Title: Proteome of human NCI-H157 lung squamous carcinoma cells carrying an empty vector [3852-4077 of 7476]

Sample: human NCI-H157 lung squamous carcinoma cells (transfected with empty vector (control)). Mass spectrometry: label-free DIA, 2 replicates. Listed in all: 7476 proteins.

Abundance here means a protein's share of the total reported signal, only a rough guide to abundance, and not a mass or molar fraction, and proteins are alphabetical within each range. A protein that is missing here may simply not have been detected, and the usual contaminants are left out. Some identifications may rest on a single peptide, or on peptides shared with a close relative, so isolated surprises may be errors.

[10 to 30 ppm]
symbol	name
AAMDC	Mth938 domain-containing protein
ABCC4	ATP-binding cassette sub-family C member 4
ABHD14B	Putative protein-lysine deacylase ABHD14B
ABT1	Activator of basal transcription 1
ACADS	Short-chain specific acyl-CoA dehydrogenase, mitochondrial
ACSS2	Acetyl-coenzyme A synthetase, cytoplasmic
ACTR10	Actin-related protein 10
ACTR5	Actin-related protein 5
AGPAT5	1-acyl-sn-glycerol-3-phosphate acyltransferase epsilon
ALG10	Dol-P-Glc:Glc(2)Man(9)GlcNAc(2)-PP-Dol alpha-1,2-glucosyltransferase
ALKBH4	Alpha-ketoglutarate-dependent dioxygenase alkB homolog 4
ANXA10	Annexin A10
ARHGEF5	Rho guanine nucleotide exchange factor 5
ARID1B	AT-rich interactive domain-containing protein 1B
ARK2N	Protein ARK2N
ARL2BP	ADP-ribosylation factor-like protein 2-binding protein
ARL8A	ADP-ribosylation factor-like protein 8A
B3GNT3	N-acetyllactosaminide beta-1,3-N-acetylglucosaminyltransferase 3
BCKDHB	2-oxoisovalerate dehydrogenase subunit beta, mitochondrial
BCL2L12	Bcl-2-like protein 12
BLOC1S3	Biogenesis of lysosome-related organelles complex 1 subunit 3
BOD1L1	Biorientation of chromosomes in cell division protein 1-like 1
BRD8	Bromodomain-containing protein 8
BUD13	BUD13 homolog
CAVIN3	Caveolae-associated protein 3
CCNA2	Cyclin-A2
CCNT1	Cyclin-T1
CFAP298	Cilia- and flagella-associated protein 298
CGAS	Cyclic GMP-AMP synthase
CHPF2	Chondroitin sulfate glucuronyltransferase
CHTOP	Chromatin target of PRMT1 protein
CIAO2B	Cytosolic iron-sulfur assembly component 2B
CLASP2	CLIP-associating protein 2
CLN3	Battenin
CNOT9	CCR4-NOT transcription complex subunit 9
COG8	Conserved oligomeric Golgi complex subunit 8
COMMD5	COMM domain-containing protein 5
COX18	Cytochrome c oxidase assembly protein COX18, mitochondrial
CTTNBP2NL	CTTNBP2 N-terminal-like protein
CWF19L1	CWF19-like protein 1
DAZAP1	DAZ-associated protein 1
DCP1A	mRNA-decapping enzyme 1A
DCTN6	Dynactin subunit 6
DCXR	L-xylulose reductase
DGKA	Diacylglycerol kinase alpha
DHX8	ATP-dependent RNA helicase DHX8
DNAJC19	Mitochondrial import inner membrane translocase subunit TIM14
DPF2	Zinc finger protein ubi-d4
DTX3L	E3 ubiquitin-protein ligase DTX3L
ECE1	Endothelin-converting enzyme 1
EDEM3	ER degradation-enhancing alpha-mannosidase-like protein 3
EMC10	ER membrane protein complex subunit 10
EPN1	Epsin-1
ERGIC2	Endoplasmic reticulum-Golgi intermediate compartment protein 2
ESRP2	Epithelial splicing regulatory protein 2
EVPL	Envoplakin
EXOC1	Exocyst complex component 1
FAM177A1	Protein FAM177A1
FAM83H	Protein FAM83H
FAM91A1	Protein FAM91A1
FASTKD2	FAST kinase domain-containing protein 2, mitochondrial
FASTKD5	FAST kinase domain-containing protein 5, mitochondrial
FBXO3	F-box only protein 3
FBXW8	F-box/WD repeat-containing protein 8
FECH	Ferrochelatase, mitochondrial
FMNL1	Formin-like protein 1
FNBP4	Formin-binding protein 4
FNDC3A	Fibronectin type-III domain-containing protein 3A
FOCAD	Focadhesin
FOXK1	Forkhead box protein K1
GATB	Glutamyl-tRNA(Gln) amidotransferase subunit B, mitochondrial
GCA	Grancalcin
GCAT	2-amino-3-ketobutyrate coenzyme A ligase, mitochondrial
GEMIN6	Gem-associated protein 6
GEMIN7	Gem-associated protein 7
GGA3	ADP-ribosylation factor-binding protein GGA3
GNPDA2	Glucosamine-6-phosphate deaminase 2
GRAMD1C	Protein Aster-C
GTF2A2	Transcription initiation factor IIA subunit 2
GTF2E2	Transcription initiation factor IIE subunit beta
HDAC3	Histone deacetylase 3
HDAC7	Histone deacetylase 7
HEATR5A	HEAT repeat-containing protein 5A
HIBCH	3-hydroxyisobutyryl-CoA hydrolase, mitochondrial
HIF1AN	Hypoxia-inducible factor 1-alpha inhibitor
IAH1	Isoamyl acetate-hydrolyzing esterase 1 homolog
IL6ST	Interleukin-6 receptor subunit beta
INTS11	Integrator complex subunit 11
ITCH	E3 ubiquitin-protein ligase Itchy homolog
KANK1	KN motif and ankyrin repeat domain-containing protein 1
KCNAB2	Voltage-gated potassium channel subunit beta-2
KCTD10	BTB/POZ domain-containing adapter for CUL3-mediated RhoA degradation protein 3
KCTD9	BTB/POZ domain-containing protein KCTD9
KGD4	Alpha-ketoglutarate dehydrogenase component 4
KIF1C	Kinesin-like protein KIF1C
KIF4A	Chromosome-associated kinesin KIF4A
LAPTM4A	Lysosomal-associated transmembrane protein 4A
LDLR	Low-density lipoprotein receptor
LEMD3	Inner nuclear membrane protein Man1
LLGL2	LLGL scribble cell polarity complex component 2
LNPK	Endoplasmic reticulum junction formation protein lunapark
LPGAT1	Acyl-CoA:lysophosphatidylglycerol acyltransferase 1
LRP10	Low-density lipoprotein receptor-related protein 10
LRWD1	Leucine-rich repeat and WD repeat-containing protein 1
MACF1	Microtubule-actin cross-linking factor 1, isoforms 1/2/3/4/5
MAEA	E3 ubiquitin-protein transferase MAEA
MAP3K3	Mitogen-activated protein kinase kinase kinase 3
MARK2	Serine/threonine-protein kinase MARK2
MARK3	MAP/microtubule affinity-regulating kinase 3
MCFD2	Multiple coagulation factor deficiency protein 2
MFN2	Mitofusin-2
MKRN2	E3 ubiquitin-protein ligase makorin-2
MRPL27	Large ribosomal subunit protein bL27m
MRPL35	Large ribosomal subunit protein bL35m
MRPS30	Large ribosomal subunit protein mL65
MT-ND2	NADH-ubiquinone oxidoreductase chain 2
MTMR1	Phosphatidylinositol-3-phosphate phosphatase MTMR1
MTNAP1	Mitochondrial nucleoid-associated protein 1
NCAPG2	Condensin-2 complex subunit G2
NCOR2	Nuclear receptor corepressor 2
NDUFS4	NADH dehydrogenase [ubiquinone] iron-sulfur protein 4, mitochondrial
NEDD4L	E3 ubiquitin-protein ligase NEDD4-like
NEPRO	Nucleolus and neural progenitor protein
NES	Nestin
NGRN	Neugrin
NIPSNAP2	Protein NipSnap homolog 2
NR3C1	Glucocorticoid receptor
NRBF2	Nuclear receptor-binding factor 2
NUF2	Kinetochore protein Nuf2
NXN	Nucleoredoxin
NXT2	NTF2-related export protein 2
OPTN	Optineurin
PAK4	Serine/threonine-protein kinase PAK 4
PALM2AKAP2	PALM2-AKAP2 fusion protein
PANK4	4'-phosphopantetheine phosphatase
PANX1	Pannexin-1
PARP10	Protein mono-ADP-ribosyltransferase PARP10
PARP14	Protein mono-ADP-ribosyltransferase PARP14
PDF	Peptide deformylase, mitochondrial
PEX1	Peroxisomal ATPase PEX1
PHACTR4	Phosphatase and actin regulator 4
PHC3	Polyhomeotic-like protein 3
PIK3C2B	Phosphatidylinositol 4-phosphate 3-kinase C2 domain-containing subunit beta
PITPNM1	Membrane-associated phosphatidylinositol transfer protein 1
PNKP	Bifunctional polynucleotide phosphatase/kinase
POLR3K	DNA-directed RNA polymerase III subunit RPC10
PPIP5K2	Inositol hexakisphosphate and diphosphoinositol-pentakisphosphate kinase 2
PRCP	Lysosomal Pro-X carboxypeptidase
PRIM1	DNA primase small subunit
PROCR	Endothelial protein C receptor
PROSER2	Proline and serine-rich protein 2
PRTFDC1	Phosphoribosyltransferase domain-containing protein 1
PRUNE1	Exopolyphosphatase PRUNE1
PSEN1	Presenilin-1
PTCD2	Pentatricopeptide repeat-containing protein 2, mitochondrial
PTRH2	Peptidyl-tRNA hydrolase 2, mitochondrial
PURA	Transcriptional activator protein Pur-alpha
RAB24	Ras-related protein Rab-24
RAB4A	Ras-related protein Rab-4A
RABL2A	Rab-like protein 2A
RANBP10	Ran-binding protein 10
RANBP6	Ran-binding protein 6
RBM6	RNA-binding protein 6
RBMS2	RNA-binding motif, single-stranded-interacting protein 2
RELB	Transcription factor RelB
RIOX1	Ribosomal oxygenase 1
RLIG1	RNA ligase 1
RMND5A	E3 ubiquitin-protein transferase RMND5A
RNASEH2C	Ribonuclease H2 subunit C
RPRD1A	Regulation of nuclear pre-mRNA domain-containing protein 1A
RPS6KB2	Ribosomal protein S6 kinase beta-2
RSF1	Remodeling and spacing factor 1
SCRN2	Secernin-2
SELENOS	Selenoprotein S
SETD1A	Histone-lysine N-methyltransferase SETD1A
SETD7	Histone-lysine N-methyltransferase SETD7
SFSWAP	Splicing factor, suppressor of white-apricot homolog
SFT2D3	Vesicle transport protein SFT2C
SLC30A5	Proton-coupled zinc antiporter SLC30A5
SLC35F6	Solute carrier family 35 member F6
SLC52A2	Solute carrier family 52, riboflavin transporter, member 2
SMAD5	Mothers against decapentaplegic homolog 5
SMAP1	Stromal membrane-associated protein 1
SMIM12	Small integral membrane protein 12
SP100	Nuclear autoantigen Sp-100
SPIN1	Spindlin-1
SPIRE1	Protein spire homolog 1
SPRYD7	SPRY domain-containing protein 7
SPTLC2	Serine palmitoyltransferase 2
SRCAP	Helicase SRCAP
STK17A	Serine/threonine-protein kinase 17A
STK4	Serine/threonine-protein kinase 4
TACSTD2	Tumor-associated calcium signal transducer 2
TARBP2	RISC-loading complex subunit TARBP2
TFB1M	Dimethyladenosine transferase 1, mitochondrial
TGOLN2	Trans-Golgi network integral membrane protein 2
THEM4	Acyl-coenzyme A thioesterase THEM4
THOC7	THO complex subunit 7
TJAP1	Tight junction-associated protein 1
TMED3	Transmembrane emp24 domain-containing protein 3
TMEM223	Transmembrane protein 223
TMX4	Thioredoxin-related transmembrane protein 4
TOR1A	Torsin-1A
TP53BP2	Apoptosis-stimulating of p53 protein 2
TRIM27	Zinc finger protein RFP
TRMT1L	tRNA (guanine(27)-N(2))-dimethyltransferase
TRUB2	Pseudouridylate synthase TRUB2, mitochondrial
TSC22D4	TSC22 domain family protein 4
TTC5	Tetratricopeptide repeat protein 5
TTI1	TELO2-interacting protein 1 homolog
TTI2	TELO2-interacting protein 2
TXNRD2	Thioredoxin reductase 2, mitochondrial
UBE3C	Ubiquitin-protein ligase E3C
UCKL1	Uridine-cytidine kinase-like 1
UQCC6	Ubiquinol-cytochrome c reductase complex assembly factor 6
USP1	Ubiquitin carboxyl-terminal hydrolase 1
UVRAG	UV radiation resistance-associated gene protein
VAC14	Protein VAC14 homolog
WDR46	WD repeat-containing protein 46
WDR55	WD repeat-containing protein 55
WNK1	Serine/threonine-protein kinase WNK1
XPO4	Exportin-4
XRCC1	DNA repair protein XRCC1
YTHDC1	YTH domain-containing protein 1
ZNF428	Zinc finger protein 428
ZNG1B	Zinc-regulated GTPase metalloprotein activator 1B